## Rattus norvegicus 4'-phosphopantetheine phosphatase (Pank4)

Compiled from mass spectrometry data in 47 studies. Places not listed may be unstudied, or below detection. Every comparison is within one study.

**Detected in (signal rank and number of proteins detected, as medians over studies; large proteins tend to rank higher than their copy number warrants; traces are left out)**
* right ventricle: no. 1100 of 5300 (1 study)
* left ventricle: no. 1200 of 5400 (1 study)
* heart: no. 1100 of 4400 (7 studies, 650 to 1900)
* plantaris muscle: no. 550 of 1100 (1 study)
* heart left ventricle: no. 1000 of 3300 (4 studies, 790 to 1700)
* lateral septum: no. 1300 of 3800 (1 study)
* left atrium: no. 1600 of 5600 (1 study)
* right atrium: no. 1700 of 5700 (1 study)
* medial prefrontal cortex: no. 1600 of 4500 (1 study)
* neurointermediate lobe of pituitary: no. 2100 of 7400 (2 studies, 1800 to 2300)
* skeletal muscle: no. 1500 of 3400 (1 study)
* heart ventricle: no. 1200 of 2100 (1 study)
* nucleus accumbens: no. 2000 of 5900 (2 studies, 1600 to 2500)
* cerebellar white matter: no. 1900 of 4900 (1 study)
* frontal cortex: no. 2100 of 5800 (2 studies, 1500 to 2600)
* trigeminal ganglion: no. 1900 of 4800 (1 study)
* hippocampus: no. 2100 of 5200 (6 studies, 2000 to 3300)
* medial amygdala: no. 2100 of 4500 (1 study)
* brain: no. 1800 of 3300 (3 studies, 1800 to 2200)
* cerebellum molecular layer: no. 2300 of 5100 (1 study)
* spinal cord: no. 2400 of 5500 (4 studies, 2000 to 2900)
* primitive heart tube: no. 2900 of 7100 (1 study)
* kidney: no. 2700 of 6200 (2 studies, 2600 to 2800)
* liver: no. 2500 of 4600 (3 studies, 2300 to 3900)
* spermatids: no. 2400 of 4200 (1 study)
* cerebral cortex: no. 2300 of 3900 (1 study)
* spermatocytes: no. 2500 of 4300 (1 study)
* lung: no. 3300 of 7600 (2 studies, 2800 to 3700)
* heart primordium: no. 3300 of 7200 (1 study)
* cardiomyocytes: no. 3000 of 5500 (1 study)
* testis: no. 3100 of 5600 (1 study)
* kidney tubules: no. 3300 of 5900 (1 study)
* glomerulus: no. 3400 of 6200 (1 study)
* INS-1E cells: no. 5100 of 10000 (1 study)

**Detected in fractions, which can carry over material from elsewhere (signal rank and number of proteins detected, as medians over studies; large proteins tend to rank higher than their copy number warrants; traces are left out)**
* frontal cortex, synaptosomes: no. 1800 of 6700 (1 study)

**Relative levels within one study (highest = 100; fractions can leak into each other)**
* right ventricle 100, left ventricle 99, left atrium 55, right atrium 49
* skeletal muscle 100, kidney 45, lung 42, testis 40
* fractions of INS-1E cells: cytoplasm 100, whole 29, nucleus 5, membranes 4

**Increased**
* 3 days of differentiation vs undifferentiated myoblasts, in membrane-enriched fraction of rat L6 myoblast cell line differentiated into myotubes: 1.4× (n=3)
* 7-day myotubes vs undifferentiated myoblasts, in membrane-enriched fraction of rat L6 myoblast cell line differentiated into myotubes: 1.6× (n=3)

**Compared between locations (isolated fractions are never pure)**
* cytoplasm vs total lysate, in Rattus norvegicus INS-1E cells: 2.6× higher (n=3)
* membrane fraction vs total lysate, in Rattus norvegicus INS-1E cells: 7.8× lower (n=3)
* nucleus vs total lysate, in Rattus norvegicus INS-1E cells: 5.8× lower (n=3)
* left atrium vs left ventricle, in heart tissue of rats: 1.8× lower (n=3)
* skeletal muscle vs liver, both fresh frozen, in Rattus norvegicus: 7.7× higher (n=4)
* right atrium vs right ventricle, in heart tissue of rats: 2× lower (n=3)
* leg muscle vs kidney, in Rattus norvegicus: 2.4× higher (n=4)